**Protein content of human first-trimester decidua from elective pregnancy terminations (rows 1–270 of 1893)**

The decidua is the endometrium of the pregnant uterus, remodelled by progesterone into a tissue of enlarged secretory stromal cells, glands, vessels and immune cells that meets the invading placenta. These samples came from women undergoing elective abortion at 6–10 weeks of gestation who had at least one live birth, no history of miscarriage, ectopic pregnancy or preterm delivery, and no fetal chromosomal abnormality. They served as the reference group in a study of unexplained recurrent pregnancy loss.

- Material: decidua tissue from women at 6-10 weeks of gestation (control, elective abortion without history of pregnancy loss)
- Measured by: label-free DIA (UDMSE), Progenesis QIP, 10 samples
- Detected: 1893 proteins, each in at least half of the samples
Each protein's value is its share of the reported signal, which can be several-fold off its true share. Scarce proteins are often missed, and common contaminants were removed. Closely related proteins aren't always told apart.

rank	symbol	protein id	protein name	abundance (%)
1	ALB	P02768	Albumin	2.7
2	VIM/KRT86/KRT83/…	P08670	Vimentin	1.4
3	FGA	P02671	Fibrinogen alpha chain	0.9
4	MYH9	P35579	Myosin-9	0.86
5	FGB	P02675	Fibrinogen beta chain	0.82
6	TGM2	P21980	Protein-glutamine gamma-glutamyltransferase 2	0.8
7	COL14A1	Q05707	Collagen alpha-1(XIV) chain	0.74
8	H2AC11/H2AC20/H2AC18/…	P0C0S8	Histone H2A type 1	0.72
9	FGG	P02679	Fibrinogen gamma chain	0.71
10	TF	P02787	Serotransferrin	0.7
11	H4C1	P62805	Histone H4	0.68
12	LMNA	P02545	Prelamin-A/C	0.66
13	HSPB1	P04792	Heat shock protein beta-1	0.61
14	P4HB	P07237	Protein disulfide-isomerase	0.61
15	C3	P01024	Complement C3	0.6
16	PDIA3	P30101	Protein disulfide-isomerase A3	0.59
17	HSP90B1	P14625	Endoplasmin	0.58
18	HNRNPU	Q00839	Heterogeneous nuclear ribonucleoprotein U	0.55
19	CLTC	Q00610	Clathrin heavy chain 1	0.52
20	IQGAP1	P46940	Ras GTPase-activating-like protein IQGAP1	0.5
21	PDIA4/PDK4	P13667	Protein disulfide-isomerase A4	0.46
22	ANXA1	P04083	Annexin A1	0.44
23	DLD	P09622	Dihydrolipoyl dehydrogenase, mitochondrial	0.44
24	A2M	P01023	Alpha-2-macroglobulin	0.42
25	PLG	P00747	Plasminogen	0.41
26	CALR	P27797	Calreticulin	0.41
27	ANXA5	P08758	Annexin A5	0.4
28	LAMA4	Q16363	Laminin subunit alpha-4	0.4
29	HSPA5/UTS2	P11021	Endoplasmic reticulum chaperone BiP	0.38
30	ANXA6	P08133	Annexin A6	0.37
31	VCL	P18206	Vinculin	0.37
32	LAMB1	P07942	Laminin subunit beta-1	0.36
33	COL6A1	P12109	Collagen alpha-1(VI) chain	0.36
34	KRT8	P05787	Keratin, type II cytoskeletal 8	0.35
35	ENO1	P06733	Alpha-enolase	0.35
36	NID1	P14543	Nidogen-1	0.35
37	NID2	Q14112	Nidogen-2	0.34
38	COL6A2	P12110	Collagen alpha-2(VI) chain	0.34
39	VCP	P55072	Transitional endoplasmic reticulum ATPase	0.34
40	YWHAZ	P63104	14-3-3 protein zeta/delta	0.33
41	PDIA6	Q15084	Protein disulfide-isomerase A6	0.33
42	APOH	P02749	Beta-2-glycoprotein 1	0.33
43	FBLN1	P23142	Fibulin-1	0.32
44	ALDH1A1	P00352	Aldehyde dehydrogenase 1A1	0.32
45	IGKC	P01834	Immunoglobulin kappa constant	0.32
46	MYH14	Q7Z406	Myosin-14	0.32
47	ALDOC	P09972	Fructose-bisphosphate aldolase C	0.31
48	PPIB	P23284	Peptidyl-prolyl cis-trans isomerase B	0.31
49	EEF2	P13639	Elongation factor 2	0.31
50	NUCB2	P80303	Nucleobindin-2	0.31
51	TPI1	P60174	Triosephosphate isomerase	0.31
52	DCN	P07585	Decorin	0.3
53	PKM	P14618	Pyruvate kinase PKM	0.3
54	LAMC1	P11047	Laminin subunit gamma-1	0.29
55	HPX	P02790	Hemopexin	0.29
56	GSN	P06396	Gelsolin	0.27
57	ITIH2	P19823	Inter-alpha-trypsin inhibitor heavy chain H2	0.27
58	ANXA4	P09525	Annexin A4	0.27
59	KRT18	P05783	Keratin, type I cytoskeletal 18	0.27
60	SERPINA1	P01009	Alpha-1-antitrypsin	0.27
61	ATP5F1A	P25705	ATP synthase F(1) complex subunit alpha, mitochondrial	0.27
62	ATP5F1B	P06576	ATP synthase F(1) complex subunit beta, mitochondrial	0.27
63	COL1A2	P08123	Collagen alpha-2(I) chain	0.27
64	CAP1	Q01518	Adenylyl cyclase-associated protein 1	0.26
65	COL1A1	P02452	Collagen alpha-1(I) chain	0.26
66	HSPA1L	P34931	Heat shock 70 kDa protein 1-like	0.26
67	COL3A1	P02461	Collagen alpha-1(III) chain	0.26
68	CANX	P27824	Calnexin	0.26
69	CYB5R3	P00387	NADH-cytochrome b5 reductase 3	0.25
70	TAPBP	O15533	Tapasin	0.25
71	GANAB	Q14697	Neutral alpha-glucosidase AB	0.25
72	ACTG1/ACTB	P63261	Actin, cytoplasmic 2	0.25
73	MYOF	Q9NZM1	Myoferlin	0.25
74	LMNB1	P20700	Lamin-B1	0.24
75	RPL32	P62910	Large ribosomal subunit protein eL32	0.24
76	COL4A1	P02462	Collagen alpha-1(IV) chain	0.24
77	ANKRD24	Q8TF21	Ankyrin repeat domain-containing protein 24	0.23
78	AMBP	P02760	Protein AMBP	0.23
79	PGK1	P00558	Phosphoglycerate kinase 1	0.23
80	HSPA8	P11142	Heat shock cognate 71 kDa protein	0.22
81	PFN1	P07737	Profilin-1	0.22
82	LGALS1	P09382	Galectin-1	0.22
83	EMILIN2	Q9BXX0	EMILIN-2	0.22
84	MYH11	P35749	Myosin-11	0.22
85	ACTN4	O43707	Alpha-actinin-4	0.22
86	COL4A2	P08572	Collagen alpha-2(IV) chain	0.22
87	EEF1A1/EEF1A1P5	P68104	Elongation factor 1-alpha 1	0.21
88	MSN	P26038	Moesin	0.21
89	COLGALT1	Q8NBJ5	Procollagen galactosyltransferase 1	0.21
90	KANK2	Q63ZY3	KN motif and ankyrin repeat domain-containing protein 2	0.21
91	CDK3	Q00526	Cyclin-dependent kinase 3	0.21
92	YWHAE	P62258	14-3-3 protein epsilon	0.2
93	RPN1	P04843	Dolichyl-diphosphooligosaccharide--protein glycosyltransferase subunit 1	0.2
94	UBA1	P22314	Ubiquitin-like modifier-activating enzyme 1	0.2
95	COPA	P53621	Coatomer subunit alpha	0.2
96	NACA/NACA4P	E9PAV3	Nascent polypeptide-associated complex subunit alpha, muscle-specific form	0.2
97	HP/HPR	P00738	Haptoglobin	0.2
98	TPD52L2	O43399	Tumor protein D54	0.2
99	SOD1	P00441	Superoxide dismutase [Cu-Zn]	0.2
100	MYH13	Q9UKX3	Myosin-13	0.2
101	CP	P00450	Ceruloplasmin	0.2
102	ANK1	P16157	Ankyrin-1	0.19
103	SERPINH1	P50454	Serpin H1	0.19
104	RPL24	P83731	Large ribosomal subunit protein eL24	0.19
105	LRRFIP2	Q9Y608	Leucine-rich repeat flightless-interacting protein 2	0.19
106	DLST	P36957	Dihydrolipoyllysine-residue succinyltransferase component of 2-oxoglutarate dehydrogenase complex, mitochondrial	0.19
107	RBMX/RBMXL1	P38159	RNA-binding motif protein, X chromosome	0.19
108	IGLC2/IGLC3/IGLC6	P0DOY2	Immunoglobulin lambda constant 2	0.19
109	CLCA4	Q14CN2	Calcium-activated chloride channel regulator 4	0.19
110	CLIP2	Q9UDT6	CAP-Gly domain-containing linker protein 2	0.19
111	KRT7/BFSP2	P08729	Keratin, type II cytoskeletal 7	0.19
112	EZR	P15311	Ezrin	0.18
113	PRG2	P13727	Bone marrow proteoglycan	0.18
114	ADAMTSL4	Q6UY14	ADAMTS-like protein 4	0.18
115	ALDOA	P04075	Fructose-bisphosphate aldolase A	0.18
116	CD44	P16070	CD44 antigen	0.18
117	CRTAP	O75718	Cartilage-associated protein	0.18
118	XRCC5	P13010	X-ray repair cross-complementing protein 5	0.18
119	HNRNPA2B1	P22626	Heterogeneous nuclear ribonucleoproteins A2/B1	0.18
120	LTF	P02788	Lactotransferrin	0.18
121	HSP90AA1	P07900	Heat shock protein HSP 90-alpha	0.18
122	SPTB/GGACT	P11277	Spectrin beta chain, erythrocytic	0.18
123	PPIA	P62937	Peptidyl-prolyl cis-trans isomerase A	0.18
124	TRAP1	Q12931	Heat shock protein 75 kDa, mitochondrial	0.18
125	MDH2	P40926	Malate dehydrogenase, mitochondrial	0.17
126	PAEP	P09466	Glycodelin	0.17
127	EMILIN1	Q9Y6C2	EMILIN-1	0.17
128	DPYSL2	Q16555	Dihydropyrimidinase-related protein 2	0.17
129	CCT4	P50991	T-complex protein 1 subunit delta	0.17
130	CAPNS1	P04632	Calpain small subunit 1	0.17
131	KCNB2	Q92953	Potassium voltage-gated channel subfamily B member 2	0.17
132	MYO5B	Q9ULV0	Unconventional myosin-Vb	0.17
133	VDAC2	P45880	Non-selective voltage-gated ion channel VDAC2	0.17
134	KNG1	P01042	Kininogen-1	0.17
135	DEFA1/DEFA3	P59665	Neutrophil defensin 1	0.17
136	HBA1	P69905	Hemoglobin subunit alpha	0.17
137	VWA3B	Q502W6	von Willebrand factor A domain-containing protein 3B	0.17
138	CKAP4	Q07065	Cytoskeleton-associated protein 4	0.17
139	BASP1	P80723	Brain acid soluble protein 1	0.17
140	MYH10	P35580	Myosin-10	0.16
141	VTN	P04004	Vitronectin	0.16
142	HSPD1	P10809	60 kDa heat shock protein, mitochondrial	0.16
143	ASAP1	Q9ULH1	Arf-GAP with SH3 domain, ANK repeat and PH domain-containing protein 1	0.16
144	IGFBP1	P08833	Insulin-like growth factor-binding protein 1	0.16
145	PFKL	P17858	ATP-dependent 6-phosphofructokinase, liver type	0.16
146	PSMD6	Q15008	26S proteasome non-ATPase regulatory subunit 6	0.16
147	CFH	P08603	Complement factor H	0.16
148	OGDH	Q02218	2-oxoglutarate dehydrogenase complex component E1	0.16
149	NES	P48681	Nestin	0.16
150	NCL	P19338	Nucleolin	0.16
151	KIF5B	P33176	Kinesin-1 heavy chain	0.15
152	MVP	Q14764	Major vault protein	0.15
153	HSPA9	P38646	Stress-70 protein, mitochondrial	0.15
154	HADHB	P55084	Trifunctional enzyme subunit beta, mitochondrial	0.15
155	RPS5	P46782	Small ribosomal subunit protein uS7	0.15
156	RPS3	P23396	Small ribosomal subunit protein uS3	0.15
157	HYOU1	Q9Y4L1	Hypoxia up-regulated protein 1	0.15
158	LAMB2	P55268	Laminin subunit beta-2	0.15
159	SND1	Q7KZF4	Staphylococcal nuclease domain-containing protein 1	0.15
160	C5	P01031	Complement C5	0.15
161	GC	P02774	Vitamin D-binding protein	0.15
162	HNRNPH2	P55795	Heterogeneous nuclear ribonucleoprotein H2	0.15
163	RPS3A	P61247	Small ribosomal subunit protein eS1	0.15
164	ACTN1	P12814	Alpha-actinin-1	0.14
165	HSP90AA5P	Q58FG0	Putative heat shock protein HSP 90-alpha A5	0.14
166	HNRNPK	P61978	Heterogeneous nuclear ribonucleoprotein K	0.14
167	LCP1	P13796	Plastin-2	0.14
168	KRT19	P08727	Keratin, type I cytoskeletal 19	0.14
169	H1-4/H1-3/H1-2	P10412	Histone H1.4	0.14
170	RRBP1	Q9P2E9	Ribosome-binding protein 1	0.14
171	ACSL4	O60488	Long-chain-fatty-acid--CoA ligase 4	0.14
172	CNP	P09543	2',3'-cyclic-nucleotide 3'-phosphodiesterase	0.14
173	MCM8	Q9UJA3	DNA helicase MCM8	0.14
174	RALGAPA2	Q2PPJ7	Ral GTPase-activating protein subunit alpha-2	0.14
175	LDHA	P00338	L-lactate dehydrogenase A chain	0.14
176	APOA1	P02647	Apolipoprotein A-I	0.14
177	RPLP0/RPLP0P6	P05388	Large ribosomal subunit protein uL10	0.14
178	HDLBP	Q00341	Vigilin	0.14
179	RPS2	P15880	Small ribosomal subunit protein uS5	0.14
180	RPL13	P26373	Large ribosomal subunit protein eL13	0.13
181	HNRNPF	P52597	Heterogeneous nuclear ribonucleoprotein F	0.13
182	SSR1	P43307	Translocon-associated protein subunit alpha	0.13
183	ACLY	P53396	ATP-citrate synthase	0.13
184	HCRT	O43612	Hypocretin neuropeptide precursor	0.13
185	EEF1G	P26641	Elongation factor 1-gamma	0.13
186	S100A8	P05109	Protein S100-A8	0.13
187	SEPTIN2	Q15019	Septin-2	0.13
188	LUM	P51884	Lumican	0.13
189	BAZ2B	Q9UIF8	Bromodomain adjacent to zinc finger domain protein 2B	0.13
190	XRCC6	P12956	X-ray repair cross-complementing protein 6	0.13
191	ACAT1	P24752	Acetyl-CoA acetyltransferase, mitochondrial	0.13
192	PPFIA3	O75145	Liprin-alpha-3	0.12
193	STAT1	P42224	Signal transducer and activator of transcription 1-alpha/beta	0.12
194	PAFAH1B2	P68402	Platelet-activating factor acetylhydrolase IB subunit alpha2	0.12
195	NEFH	P12036	Neurofilament heavy polypeptide	0.12
196	DARS1	P14868	Aspartate--tRNA ligase, cytoplasmic	0.12
197	AHCY	P23526	Adenosylhomocysteinase	0.12
198	BSG	P35613	Basigin	0.12
199	SUMF2	Q8NBJ7	Inactive C-alpha-formylglycine-generating enzyme 2	0.12
200	SCARB2	Q14108	Lysosome membrane protein 2	0.12
201	PRDX6	P30041	Peroxiredoxin-6	0.12
202	LMNB2	Q03252	Lamin-B2	0.12
203	ATP2A2	P16615	Sarcoplasmic/endoplasmic reticulum calcium ATPase 2	0.12
204	MFSD10	Q14728	Major facilitator superfamily domain-containing protein 10	0.12
205	LDHB	P07195	L-lactate dehydrogenase B chain	0.12
206	PYGL	P06737	Glycogen phosphorylase, liver form	0.12
207	CCT7	Q99832	T-complex protein 1 subunit eta	0.12
208	UGDH	O60701	UDP-glucose 6-dehydrogenase	0.12
209	IFT172	Q9UG01	Intraflagellar transport protein 172 homolog	0.12
210	BCAM	P50895	Basal cell adhesion molecule	0.12
211	SP100	P23497	Nuclear autoantigen Sp-100	0.12
212	RPS11	P62280	Small ribosomal subunit protein uS17	0.12
213	CPNE3	O75131	Copine-3	0.12
214	DNMT1	P26358	DNA (cytosine-5)-methyltransferase 1	0.12
215	WARS1	P23381	Tryptophan--tRNA ligase, cytoplasmic	0.12
216	PHB2	Q99623	Prohibitin-2	0.12
217	SFPQ	P23246	Splicing factor, proline- and glutamine-rich	0.12
218	A1BG	P04217	Alpha-1B-glycoprotein	0.11
219	TRIM7	Q9C029	E3 ubiquitin-protein ligase TRIM7	0.11
220	EFTUD2	Q15029	116 kDa U5 small nuclear ribonucleoprotein component	0.11
221	AARS1	P49588	Alanine--tRNA ligase, cytoplasmic	0.11
222	NPM1	P06748	Nucleophosmin	0.11
223	RPS27A/UBB/UBC/…	P62979	Ubiquitin-ribosomal protein eS31 fusion protein	0.11
224	GNLY	P22749	Granulysin	0.11
225	PPL	O60437	Periplakin	0.11
226	LGALS3BP	Q08380	Galectin-3-binding protein	0.11
227	EHD2	Q9NZN4	EH domain-containing protein 2	0.11
228	RPLP2	P05387	Large ribosomal subunit protein P2	0.11
229	HNRNPM	P52272	Heterogeneous nuclear ribonucleoprotein M	0.11
230	IGHA1	P01876	Immunoglobulin heavy constant alpha 1	0.11
231	ATP2B4	P23634	Plasma membrane calcium-transporting ATPase 4	0.11
232	CALD1	Q05682	Caldesmon	0.11
233	GNAT3	A8MTJ3	Guanine nucleotide-binding protein G(t) subunit alpha-3	0.11
234	HADHA	P40939	Trifunctional enzyme subunit alpha, mitochondrial	0.11
235	MYL6B	P14649	Myosin light chain 6B	0.11
236	AZGP1	P25311	Zinc-alpha-2-glycoprotein	0.11
237	HLA-A	P04439	HLA class I histocompatibility antigen, A alpha chain	0.11
238	NEFM	P07197	Neurofilament medium polypeptide	0.11
239	CTSD	P07339	Cathepsin D	0.11
240	TUFM	P49411	Elongation factor Tu, mitochondrial	0.11
241	RNH1	P13489	Ribonuclease inhibitor	0.11
242	DDX17	Q92841	Probable ATP-dependent RNA helicase DDX17	0.11
243	TGFBI	Q15582	Transforming growth factor-beta-induced protein ig-h3	0.11
244	HSP90B2P	Q58FF3	Putative endoplasmin-like protein	0.11
245	ANKRD62	A6NC57	Ankyrin repeat domain-containing protein 62	0.11
246	CLTCL1	P53675	Clathrin heavy chain 2	0.11
247	COTL1	Q14019	Coactosin-like protein	0.11
248	F2	P00734	Prothrombin	0.1
249	LGALS3	P17931	Galectin-3	0.1
250	PXDN	Q92626	Peroxidasin homolog	0.1
251	IGFBP7	Q16270	Insulin-like growth factor-binding protein 7	0.1
252	IDH2	P48735	Isocitrate dehydrogenase [NADP], mitochondrial	0.1
253	LDB3	O75112	LIM domain-binding protein 3	0.1
254	TOPAZ1	Q8N9V7	Protein TOPAZ1	0.1
255	IGHM	P01871	Immunoglobulin heavy constant mu	0.1
256	CNDP2	Q96KP4	Cytosolic non-specific dipeptidase	0.1
257	TAGLN2	P37802	Transgelin-2	0.1
258	PMFBP1	Q8TBY8	Polyamine-modulated factor 1-binding protein 1	0.1
259	GDI2	P50395	Rab GDP dissociation inhibitor beta	0.1
260	RPS4X/RPS4Y2	P62701	Small ribosomal subunit protein eS4, X isoform	0.1
261	PRDX1	Q06830	Peroxiredoxin-1	0.1
262	KIF13B	Q9NQT8	Kinesin-like protein KIF13B	0.1
263	PGRMC1	O00264	Membrane-associated progesterone receptor component 1	0.1
264	ILF3	Q12906	Interleukin enhancer-binding factor 3	0.1
265	HNRNPL	P14866	Heterogeneous nuclear ribonucleoprotein L	0.099
266	ABI3BP	Q7Z7G0	Target of Nesh-SH3	0.099
267	L1TD1	Q5T7N2	LINE-1 type transposase domain-containing protein 1	0.099
268	FBLN2	P98095	Fibulin-2	0.098
269	HK1	P19367	Hexokinase-1	0.098
270	HSPA4	P34932	Heat shock 70 kDa protein 4	0.098

Plasma proteins rank high, among them albumin, the three fibrinogen chains, serotransferrin, complement C3, plasminogen and alpha-2-macroglobulin, because this vascular tissue holds a lot of blood. Basement membrane and matrix components are also prominent (laminins alpha-4 and beta-1, nidogens 1 and 2, collagens XIV and VI, fibulin-1), as are ER chaperones and disulfide isomerases, consistent with secretory decidual stromal cells. Transglutaminase 2 is among the most abundant proteins.